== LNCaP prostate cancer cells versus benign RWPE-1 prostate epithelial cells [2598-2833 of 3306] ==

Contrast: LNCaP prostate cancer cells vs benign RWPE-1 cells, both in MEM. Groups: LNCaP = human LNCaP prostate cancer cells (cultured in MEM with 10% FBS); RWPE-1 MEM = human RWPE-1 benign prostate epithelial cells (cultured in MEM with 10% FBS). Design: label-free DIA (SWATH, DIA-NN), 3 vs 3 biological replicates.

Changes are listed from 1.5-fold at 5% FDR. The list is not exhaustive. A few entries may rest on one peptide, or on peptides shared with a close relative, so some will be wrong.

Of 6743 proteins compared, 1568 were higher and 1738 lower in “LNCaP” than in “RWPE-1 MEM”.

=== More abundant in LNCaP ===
MTMR14: 1.7×, 3/3 agree; RELCH: 1.7×, 3/3 agree; MAF1: 1.7×, 3/3 agree; DAPK1: 1.7×, 3/3 agree; PNPLA2: 1.7×, 3/3 agree; SIDT2: 1.7×, 3/3 agree; ACAD10: 1.7×, 3/3 agree; ATP13A1: 1.7×, 3/3 agree; ENOSF1: 1.7×, 3/3 agree; GINS1: 1.7×, 3/3 agree; VPS13C: 1.7×, 3/3 agree; MTHFR: 1.7×, 3/3 agree; SEC22B: 1.7×, 3/3 agree; RABEPK: 1.7×, 3/3 agree; SMIM20: 1.7×, 3/3 agree; CCAR2: 1.7×, 3/3 agree; RUSF1: 1.7×, 3/3 agree; ERI1: 1.7×, 3/3 agree; MRPS5: 1.7×, 3/3 agree.
MRPL30: 1.7×, 3/3 agree; NKIRAS2: 1.7×, 3/3 agree; OSCP1: 1.7×, 3/3 agree; SLC35A3: 1.7×, 3/3 agree; CTSF: 1.7×, 3/3 agree; NUDT16L1: 1.7×, 3/3 agree; GADD45GIP1: 1.7×, 3/3 agree; BOK: 1.7×, 3/3 agree; POLR3F: 1.7×, 3/3 agree; LYPLA1: 1.7×, 3/3 agree; ENGASE: 1.7×, 3/3 agree; CLPX: 1.7×, 3/3 agree; GOLM1: 1.7×, 3/3 agree; ABCF3: 1.7×, 3/3 agree; UBE2H: 1.7×, 3/3 agree; CCDC25: 1.7×, 3/3 agree; ADAM9: 1.7×, 3/3 agree; ATP6V1H: 1.7×, 3/3 agree; BOLA1: 1.7×, 3/3 agree.
AHSA1: 1.7×, 3/3 agree; PKP4: 1.7×, 3/3 agree; TXNL4A: 1.7×, 3/3 agree; MTPAP: 1.7×, 3/3 agree; NSUN4: 1.7×, 3/3 agree; PHGDH: 1.7×, 3/3 agree; RBP7: 1.7×, 2/2 agree; PFKFB2: 1.7×, 3/3 agree; NEDD4L: 1.7×, 3/3 agree; TNPO2: 1.7×, 3/3 agree; TMEM167B: 1.7×, 3/3 agree; RPS6KA3: 1.7×, 3/3 agree; SETMAR: 1.7×, 3/3 agree; FAM117B: 1.7×, 3/3 agree; XPO6: 1.7×, 3/3 agree; MRPL41: 1.7×, 3/3 agree; MALSU1: 1.7×, 3/3 agree; TDRD3: 1.7×, 3/3 agree; RHOT1: 1.7×, 3/3 agree.
MRPL4: 1.7×, 3/3 agree; SEC63: 1.7×, 3/3 agree; MAP2K4: 1.7×, 3/3 agree; MTCH2: 1.7×, 3/3 agree; MYADM: 1.7×, 3/3 agree; UCHL3: 1.7×, 3/3 agree; POP5: 1.7×, 3/3 agree; HEBP1: 1.7×, 3/3 agree; PTK2B: 1.7×, 3/3 agree; TTC5: 1.7×, 3/3 agree; BRI3BP: 1.7×, 3/3 agree; HLTF: 1.7×, 3/3 agree; ATP11B: 1.7×, 3/3 agree; MAST3: 1.7×, 3/3 agree; PARK7: 1.7×, 3/3 agree; TMEM161A: 1.7×, 3/3 agree; ALG13: 1.7×, 3/3 agree; HEATR6: 1.7×, 3/3 agree; SLC25A13: 1.7×, 3/3 agree.
TMEM168: 1.7×, 3/3 agree; TMPPE: 1.7×, 3/3 agree; ACLY: 1.7×, 3/3 agree; FDX2: 1.7×, 3/3 agree; MRPL23: 1.7×, 3/3 agree; CLN6: 1.7×, 3/3 agree; AFG3L2: 1.7×, 3/3 agree; ADGRE5: 1.7×, 3/3 agree; MAPDA: 1.7×, 3/3 agree; NDUFB6: 1.7×, 3/3 agree; BRF1: 1.7×, 3/3 agree; PGAP2: 1.7×, 3/3 agree; SEC13: 1.7×, 3/3 agree; USP7: 1.7×, 3/3 agree; TMEM33: 1.7×, 3/3 agree; IRAK1: 1.7×, 3/3 agree; MRPL55: 1.7×, 3/3 agree; TUSC2: 1.7×, 3/3 agree; TCEAL4: 1.7×, 3/3 agree.
MRPL48: 1.7×, 3/3 agree; MRPL39: 1.7×, 3/3 agree; REPIN1: 1.7×, 3/3 agree; CHCHD1: 1.7×, 3/3 agree; NANS: 1.7×, 3/3 agree; TMX3: 1.7×, 3/3 agree; PLEKHA5: 1.7×, 3/3 agree; STAU1: 1.7×, 3/3 agree; PSMG3: 1.7×, 3/3 agree; PRDX4: 1.7×, 3/3 agree; DCPS: 1.7×, 3/3 agree; PLXDC2: 1.7×, 3/3 agree; RO60: 1.7×, 3/3 agree; TMEM192: 1.7×, 3/3 agree; NGLY1: 1.7×, 3/3 agree; AASDHPPT: 1.7×, 3/3 agree; CS: 1.7×, 3/3 agree; ATP6V1G1: 1.6×, 3/3 agree; VTI1B: 1.6×, 3/3 agree.
ATIC: 1.6×, 3/3 agree; TTC21B: 1.6×, 3/3 agree; PGGT1B: 1.6×, 3/3 agree; NPEPPS: 1.6×, 3/3 agree.

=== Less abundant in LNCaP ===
TCEAL3: 1.7×, 3/3 agree; CEP170B: 1.7×, 3/3 agree; EXOC8: 1.7×, 3/3 agree; SORBS3: 1.7×, 2/2 agree; SELENOT: 1.7×, 3/3 agree; CBL: 1.7×, 3/3 agree; PRKAA1: 1.7×, 3/3 agree; DYNLT1: 1.7×, 3/3 agree; NOC3L: 1.7×, 3/3 agree; TEX30: 1.7×, 2/2 agree; ACOT7: 1.7×, 3/3 agree; DHX29: 1.7×, 3/3 agree; SLTM: 1.7×, 3/3 agree; TSPAN9: 1.7×, 3/3 agree; AGO2: 1.7×, 3/3 agree; ARPC5: 1.7×, 3/3 agree; PLS1: 1.7×, 3/3 agree; RRAS2: 1.7×, 3/3 agree; CCDC86: 1.7×, 3/3 agree; PABPC4: 1.7×, 3/3 agree; TMEM43: 1.7×, 3/3 agree; SNAP23: 1.7×, 3/3 agree.
APAF1: 1.7×, 2/2 agree; ZC3H4: 1.7×, 3/3 agree; EIF4B: 1.7×, 3/3 agree; PSME2: 1.7×, 3/3 agree; ANKS1A: 1.7×, 3/3 agree; BIN3: 1.7×, 3/3 agree; NSMCE4A: 1.7×, 3/3 agree; SYF2: 1.7×, 3/3 agree; HNRNPL: 1.7×, 3/3 agree; MICU1: 1.7×, 3/3 agree; PCCA: 1.7×, 3/3 agree; CTBP2: 1.7×, 3/3 agree; TECR: 1.7×, 3/3 agree; COQ9: 1.7×, 3/3 agree; IGF1R: 1.7×, 3/3 agree; TTI2: 1.7×, 3/3 agree; SPCS3: 1.7×, 3/3 agree; SNX11: 1.7×, 3/3 agree; TRIM5: 1.7×, 3/3 agree; ELL: 1.7×, 3/3 agree; ZER1: 1.7×, 3/3 agree; RPS20: 1.7×, 3/3 agree.
ESRP1: 1.7×, 3/3 agree; MPP7: 1.7×, 3/3 agree; UBA2: 1.7×, 3/3 agree; FARS2: 1.7×, 3/3 agree; YME1L1: 1.7×, 3/3 agree; PPP1R3D: 1.7×, 3/3 agree; BUD13: 1.7×, 3/3 agree; KIF20A: 1.7×, 3/3 agree; CIAO1: 1.7×, 3/3 agree; WASHC2A: 1.7×, 3/3 agree; RPS6KA4: 1.7×, 3/3 agree; NFAT5: 1.7×, 2/2 agree; TFDP1: 1.7×, 3/3 agree; KIF2A: 1.7×, 3/3 agree; LIN9: 1.7×, 3/3 agree; RBMX: 1.7×, 3/3 agree; LAMP1: 1.7×, 3/3 agree; ENO1: 1.7×, 3/3 agree; ARPC3: 1.7×, 3/3 agree; CEBPZ: 1.7×, 3/3 agree; IMP4: 1.7×, 3/3 agree; GMPR2: 1.7×, 3/3 agree.
TLE1: 1.7×, 2/2 agree; GLRX: 1.7×, 3/3 agree; PLRG1: 1.7×, 3/3 agree; FYTTD1: 1.7×, 3/3 agree; ROCK2: 1.7×, 3/3 agree; ATG9A: 1.7×, 3/3 agree; MDH1: 1.7×, 3/3 agree; TMEM41A: 1.7×, 3/3 agree; H1-2: 1.7×, 3/3 agree; PPP1CA: 1.7×, 3/3 agree; SFSWAP: 1.7×, 3/3 agree; TMEM11: 1.7×, 3/3 agree; NUDT12: 1.7×, 3/3 agree; RRAGC: 1.7×, 3/3 agree; COX15: 1.6×, 3/3 agree; VRK2: 1.6×, 3/3 agree; PAK2: 1.6×, 3/3 agree; PREP: 1.6×, 3/3 agree; NOC2L: 1.6×, 3/3 agree; PFDN6: 1.6×, 3/3 agree; OGDHL: 1.6×, 3/3 agree; C9orf78: 1.6×, 3/3 agree.
CNOT8: 1.6×, 3/3 agree; AARS2: 1.6×, 3/3 agree; COASY: 1.6×, 3/3 agree; CPSF1: 1.6×, 3/3 agree; ACTR2: 1.6×, 3/3 agree; N4BP1: 1.6×, 3/3 agree; KIAA1217: 1.6×, 3/3 agree; RAB7A: 1.6×, 3/3 agree; UBQLN1: 1.6×, 3/3 agree; ZFP91: 1.6×, 3/3 agree; FKBP15: 1.6×, 3/3 agree; ACP1: 1.6×, 3/3 agree; RRAGA: 1.6×, 3/3 agree; RP2: 1.6×, 3/3 agree; DDX3X: 1.6×, 3/3 agree; ASB6: 1.6×, 3/3 agree; BDH2: 1.6×, 3/3 agree; ZDHHC5: 1.6×, 3/3 agree; MBD4: 1.6×, 3/3 agree; DHX38: 1.6×, 3/3 agree; MRI1: 1.6×, 3/3 agree; GPALPP1: 1.6×, 3/3 agree.
EXOC5: 1.6×, 3/3 agree; PPHLN1: 1.6×, 3/3 agree; STARD9: 1.6×, 3/3 agree; ABT1: 1.6×, 3/3 agree; DSN1: 1.6×, 3/3 agree; HNRNPUL2: 1.6×, 3/3 agree; PKM: 1.6×, 3/3 agree; GPHN: 1.6×, 3/3 agree.